Title: LYSC2 – lysozyme, Salmo salar

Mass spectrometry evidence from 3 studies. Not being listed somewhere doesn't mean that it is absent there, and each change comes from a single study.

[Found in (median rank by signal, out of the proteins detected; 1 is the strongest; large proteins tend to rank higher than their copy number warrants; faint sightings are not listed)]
- blood serum; rank 220 of 440 (1 study)
- blood plasma; rank 250 of 370 (1 study)
- pituitary gland; rank 6400 of 9400 (1 study)